Title: Proteome of undifferentiated wild-type human SH-SY5Y neuroblastoma cells (1 to 285 of 5711)

SH-SY5Y is a human neuroblastoma line that can be differentiated into neuron-like cells. Wild-type cells kept in expansion medium were lysed whole and measured by label-free data-independent mass spectrometry. They were controls for a USP7 heterozygous knockout line modelling Hao-Fountain syndrome.

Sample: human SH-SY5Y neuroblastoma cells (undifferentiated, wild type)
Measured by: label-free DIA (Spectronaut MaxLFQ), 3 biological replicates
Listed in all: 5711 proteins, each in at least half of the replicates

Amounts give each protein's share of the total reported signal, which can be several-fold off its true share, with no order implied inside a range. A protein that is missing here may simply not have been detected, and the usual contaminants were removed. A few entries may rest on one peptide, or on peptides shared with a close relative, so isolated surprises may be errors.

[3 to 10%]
ACTB, Actin, cytoplasmic 1
H2BC12/H2BC12L/H2BC5/…, Histone H2B type 1-K
VIM, Vimentin

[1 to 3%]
EEF1A1, Isoform of P68104, Elongation factor 1-alpha
H3C1/H3C15, Histone H3.1
H4C1, Histone H4
HSP90AA1, Heat shock protein HSP 90-alpha
HSPA8, Heat shock cognate 71 kDa protein
PKM, Pyruvate kinase PKM
TUBA1B, Tubulin alpha-1B chain
TUBB4B, Tubulin beta-4B chain

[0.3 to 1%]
ATP5F1B, ATP synthase F(1) complex subunit beta, mitochondrial
CFL1, Cofilin-1
EEF2, Elongation factor 2
ENO1, Alpha-enolase
FLNA, Filamin-A
GAPDH, Glyceraldehyde-3-phosphate dehydrogenase
H1-3, Histone H1.3
H1-5, Histone H1.5
H2AX, Histone H2AX
HNRNPA1, Heterogeneous nuclear ribonucleoprotein A1
HNRNPA2B1, Heterogeneous nuclear ribonucleoproteins A2/B1
HNRNPK, Heterogeneous nuclear ribonucleoprotein K
HNRNPU, Heterogeneous nuclear ribonucleoprotein U
HSP90AB1, Heat shock protein HSP 90-beta
HSP90B1, Endoplasmin
HSPA5, Endoplasmic reticulum chaperone BiP
HSPD1, 60 kDa heat shock protein, mitochondrial
LDHB, L-lactate dehydrogenase B chain
LMNA, Prelamin-A/C
MDH2, Malate dehydrogenase, mitochondrial
MYH9, Myosin-9
NCL, Nucleolin
NPM1, Nucleophosmin
PDIA3, Protein disulfide-isomerase A3
PFN1, Profilin-1
PGK1, Phosphoglycerate kinase 1
PPIA, Peptidyl-prolyl cis-trans isomerase A
PRDX1, Peroxiredoxin-1
RPS3, Small ribosomal subunit protein uS3
STMN1, Stathmin
TPM1, Tropomyosin alpha-1 chain
TUBB, Tubulin beta chain
TUBB3, Tubulin beta-3 chain
YWHAE, 14-3-3 protein epsilon
YWHAZ, 14-3-3 protein zeta/delta

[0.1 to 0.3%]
ACTA2, Actin, aortic smooth muscle
ACTBL2, Beta-actin-like protein 2
AHCY, Adenosylhomocysteinase
AHNAK, Neuroblast differentiation-associated protein AHNAK
ALDOA, Fructose-bisphosphate aldolase A
ANXA2, Annexin A2
ARHGDIA, Rho GDP-dissociation inhibitor 1
ATP5F1A, ATP synthase F(1) complex subunit alpha, mitochondrial
CALM1/CALM2/CALM3, Calmodulin-1
CALR, Calreticulin
CALU, Calumenin
CANX, Calnexin
CCT2, T-complex protein 1 subunit beta
CCT3, T-complex protein 1 subunit gamma
CCT4, T-complex protein 1 subunit delta
CCT5, T-complex protein 1 subunit epsilon
CCT6A, T-complex protein 1 subunit zeta
CCT8, T-complex protein 1 subunit theta
CKB, Creatine kinase B-type
CLTC, Clathrin heavy chain 1
DDX5, Probable ATP-dependent RNA helicase DDX5
DHX9, ATP-dependent RNA helicase A
DPYSL2, Isoform of Q16555, Dihydropyrimidinase-related protein 2
DPYSL3, Dihydropyrimidinase-related protein 3
DYNC1H1, Cytoplasmic dynein 1 heavy chain 1
EEF1G, Elongation factor 1-gamma
EIF4A1, Eukaryotic initiation factor 4A-I
EIF5A, Eukaryotic translation initiation factor 5A-1
FASN, Fatty acid synthase
FLNB, Filamin-B
FSCN1, Fascin
FUS, RNA-binding protein FUS
GANAB, Neutral alpha-glucosidase AB
GDI2, Rab GDP dissociation inhibitor beta
GPI, Glucose-6-phosphate isomerase
GSTP1, Glutathione S-transferase P
HMGB1, High mobility group protein B1
HMGB2, High mobility group protein B2
HNRNPC, Heterogeneous nuclear ribonucleoproteins C1/C2
HNRNPD, Heterogeneous nuclear ribonucleoprotein D0
HNRNPH1, Heterogeneous nuclear ribonucleoprotein H
HNRNPM, Heterogeneous nuclear ribonucleoprotein M
HNRNPR, Heterogeneous nuclear ribonucleoprotein R
HSPA1A/HSPA1B, Heat shock 70 kDa protein 1A
HSPA9, Stress-70 protein, mitochondrial
HSPB1, Heat shock protein beta-1
HSPE1, 10 kDa heat shock protein, mitochondrial
ILF3, Interleukin enhancer-binding factor 3
ISOC1, Isochorismatase domain-containing protein 1
KPNB1, Importin subunit beta-1
LDHA, L-lactate dehydrogenase A chain
LGALS1, Galectin-1
LMNB1, Lamin-B1
LRPPRC, Leucine-rich PPR motif-containing protein, mitochondrial
MATR3, Isoform of P43243, Matrin-3
MYH10, Myosin-10
NASP, Nuclear autoantigenic sperm protein
NES, Nestin
NME2, Nucleoside diphosphate kinase B
NONO, Non-POU domain-containing octamer-binding protein
P4HB, Protein disulfide-isomerase
PABPC1, Polyadenylate-binding protein 1
PAICS, Bifunctional phosphoribosylaminoimidazole carboxylase/phosphoribosylaminoimidazole succinocarboxamide synthetase
PARP1, Poly [ADP-ribose] polymerase 1
PCBP2, Poly(rC)-binding protein 2
PDIA4, Protein disulfide-isomerase A4
PDIA6, Protein disulfide-isomerase A6
PGAM1, Phosphoglycerate mutase 1
PHB1, Prohibitin 1
PLEC, Plectin
PPIB, Peptidyl-prolyl cis-trans isomerase B
PPIE, Peptidyl-prolyl cis-trans isomerase E
PRDX2, Peroxiredoxin-2
PRDX6, Peroxiredoxin-6
PRKDC, DNA-dependent protein kinase catalytic subunit
RACK1, Small ribosomal subunit protein RACK1
RAN, GTP-binding nuclear protein Ran
RBMX, RNA-binding motif protein, X chromosome
RPL12, Large ribosomal subunit protein uL11
RPL6, Large ribosomal subunit protein eL6
RPL7, Large ribosomal subunit protein uL30
RPL7A, Large ribosomal subunit protein eL8
RPLP0, Large ribosomal subunit protein uL10
RPLP2, Large ribosomal subunit protein P2
RPS18, Small ribosomal subunit protein uS13
RPS3A, Small ribosomal subunit protein eS1
RPS4X, Small ribosomal subunit protein eS4, X isoform
RPS9, Small ribosomal subunit protein uS4
RPSA, Small ribosomal subunit protein uS2
RUVBL2, RuvB-like 2
SFPQ, Splicing factor, proline- and glutamine-rich
SLC25A5, ADP/ATP translocase 2
SND1, Staphylococcal nuclease domain-containing protein 1
SNRNP200, U5 small nuclear ribonucleoprotein 200 kDa helicase
SPTAN1, Spectrin alpha chain, non-erythrocytic 1
SPTBN1, Spectrin beta chain, non-erythrocytic 1
STIP1, Stress-induced-phosphoprotein 1
TAGLN2, Transgelin-2
TMSB10, Thymosin beta-10
TPI1, Triosephosphate isomerase
TPM3, Isoform of P06753, Tropomyosin alpha-3 chain
TPM4, Tropomyosin alpha-4 chain
TRAP1, Heat shock protein 75 kDa, mitochondrial
TRIM28, Transcription intermediary factor 1-beta
TUFM, Elongation factor Tu, mitochondrial
UBA1, Ubiquitin-like modifier-activating enzyme 1
UBB, Isoform of P0CG47, Polyubiquitin-B
UCHL1, Ubiquitin carboxyl-terminal hydrolase isozyme L1
VCL, Vinculin
VCP, Transitional endoplasmic reticulum ATPase
XRCC6, X-ray repair cross-complementing protein 6
YWHAG, 14-3-3 protein gamma
YWHAH, 14-3-3 protein eta

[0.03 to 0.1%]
ACLY, ATP-citrate synthase
ACTN1, Alpha-actinin-1
ACTN4, Alpha-actinin-4
AKR1B1, Aldo-keto reductase family 1 member B1
ANP32A, Acidic leucine-rich nuclear phosphoprotein 32 family member A
ANP32B, Acidic leucine-rich nuclear phosphoprotein 32 family member B
ANXA5, Annexin A5
ANXA6, Annexin A6
ARF3/ARF1, ADP-ribosylation factor 3
ATIC, Bifunctional purine biosynthesis protein ATIC
ATP1A1, Sodium/potassium-transporting ATPase subunit alpha-1
ATP2A2, Sarcoplasmic/endoplasmic reticulum calcium ATPase 2
BANF1, Barrier-to-autointegration factor
CACYBP, Calcyclin-binding protein
CAND1, Cullin-associated NEDD8-dissociated protein 1
CAP1, Adenylyl cyclase-associated protein 1
CCT7, T-complex protein 1 subunit eta
CSE1L, Exportin-2
DDX21, Nucleolar RNA helicase 2
DDX39B, Spliceosome RNA helicase DDX39B
DDX3X, ATP-dependent RNA helicase DDX3X
DPYSL5, Dihydropyrimidinase-related protein 5
EEF1B2, Elongation factor 1-beta
EEF1D, Elongation factor 1-delta
EFTUD2, 116 kDa U5 small nuclear ribonucleoprotein component
EPRS1, Bifunctional glutamate/proline--tRNA ligase
FKBP4, Peptidyl-prolyl cis-trans isomerase FKBP4
FUBP1, Far upstream element-binding protein 1
G6PD, Glucose-6-phosphate 1-dehydrogenase
GART, Trifunctional purine biosynthetic protein adenosine-3
GCN1, Stalled ribosome sensor GCN1
GOT2, Aspartate aminotransferase, mitochondrial
GTF2I, General transcription factor II-I
H2AZ1/H2AZ2, Histone H2A.Z
H2BC20P/H2BC19P, Putative histone H2B type 2-C
H3-7, Histone H3-7
HADHA, Trifunctional enzyme subunit alpha, mitochondrial
HDGF, Hepatoma-derived growth factor
HNRNPA3, Heterogeneous nuclear ribonucleoprotein A3
HNRNPDL, Heterogeneous nuclear ribonucleoprotein D-like
HNRNPL, Heterogeneous nuclear ribonucleoprotein L
HSD17B10, 3-hydroxyacyl-CoA dehydrogenase type-2
HSPA4, Heat shock 70 kDa protein 4
HSPH1, Heat shock protein 105 kDa
HYOU1, Hypoxia up-regulated protein 1
ILF2, Interleukin enhancer-binding factor 2
IQGAP1, Ras GTPase-activating-like protein IQGAP1
KHDRBS1, KH domain-containing, RNA-binding, signal transduction-associated protein 1
KHSRP, Far upstream element-binding protein 2
MAP1B, Microtubule-associated protein 1B
MARCKS, Myristoylated alanine-rich C-kinase substrate
MCM6, DNA replication licensing factor MCM6
MDH1, Malate dehydrogenase, cytoplasmic
MIF, Macrophage migration inhibitory factor
MTHFD1, C-1-tetrahydrofolate synthase, cytoplasmic
MYL6, Myosin light polypeptide 6
NPEPPS, Puromycin-sensitive aminopeptidase
NUMA1, Nuclear mitotic apparatus protein 1
PARK7, Parkinson disease protein 7
PCNA, Proliferating cell nuclear antigen
PGD, 6-phosphogluconate dehydrogenase, decarboxylating
PHB2, Prohibitin-2
PHGDH, D-3-phosphoglycerate dehydrogenase
PRDX3, Thioredoxin-dependent peroxide reductase, mitochondrial
PRDX4, Peroxiredoxin-4
PRDX5, Peroxiredoxin-5, mitochondrial
PRKCSH, Isoform of P14314, Glucosidase 2 subunit beta
PRMT1, Protein arginine N-methyltransferase 1
PRPF8, Pre-mRNA-processing-splicing factor 8
PRPH, Peripherin
PSME1, Proteasome activator complex subunit 1
PTBP1, Isoform of P26599, Polypyrimidine tract-binding protein 1
PTMA, Prothymosin alpha
RAB11B, Ras-related protein Rab-11B
RAB7A, Ras-related protein Rab-7a
RARS1, Arginine--tRNA ligase, cytoplasmic
RBP1, Isoform of P09455, Retinol binding protein 1, cellular
RPL10A, Large ribosomal subunit protein uL1
RPL11, Large ribosomal subunit protein uL5
RPL13, Large ribosomal subunit protein eL13
RPL13A, Large ribosomal subunit protein uL13
RPL17, Large ribosomal subunit protein uL22
RPL18, Large ribosomal subunit protein eL18
RPL23A, Large ribosomal subunit protein uL23
RPL26, Large ribosomal subunit protein uL24
RPL27, Large ribosomal subunit protein eL27
RPL3, Large ribosomal subunit protein uL3
RPL4, Large ribosomal subunit protein uL4
RPL5, Large ribosomal subunit protein uL18
RPN1, Dolichyl-diphosphooligosaccharide--protein glycosyltransferase subunit 1
RPS11, Small ribosomal subunit protein uS17
RPS13, Small ribosomal subunit protein uS15
RPS14, Small ribosomal subunit protein uS11
RPS15A, Small ribosomal subunit protein uS8
RPS19, Small ribosomal subunit protein eS19
RPS2, Small ribosomal subunit protein uS5
RPS25, Small ribosomal subunit protein eS25
RPS6, Small ribosomal subunit protein eS6
RPS7, Small ribosomal subunit protein eS7
RPS8, Small ribosomal subunit protein eS8
RUVBL1, RuvB-like 1
SERBP1, SERPINE1 mRNA-binding protein 1
SERPINH1, Serpin H1
SET, Protein SET
SF3B1, Splicing factor 3B subunit 1
SF3B3, Splicing factor 3B subunit 3
SRSF1, Serine/arginine-rich splicing factor 1
SRSF2, Serine/arginine-rich splicing factor 2
SRSF3, Serine/arginine-rich splicing factor 3
SSB, Lupus La protein
SSRP1, FACT complex subunit SSRP1
SUPT16H, FACT complex subunit SPT16
SYNCRIP, Heterogeneous nuclear ribonucleoprotein Q
TCP1, T-complex protein 1 subunit alpha
TKT, Transketolase
TLN1, Talin-1
TMSB4X, Thymosin beta-4
TOP2B, DNA topoisomerase 2-beta
TUBB6, Tubulin beta-6 chain
UBE2N, Ubiquitin-conjugating enzyme E2 N
USP5, Ubiquitin carboxyl-terminal hydrolase 5
VDAC1, Non-selective voltage-gated ion channel VDAC1
XRCC5, X-ray repair cross-complementing protein 5
YBX1, Y-box-binding protein 1
YWHAB, 14-3-3 protein beta/alpha
YWHAQ, 14-3-3 protein theta

Cytoskeletal proteins (actin, vimentin, tubulins), histones, chaperones and glycolytic enzymes dominate, as expected for a whole-cell extract. Neuronal tubulin beta-3 is also prominent.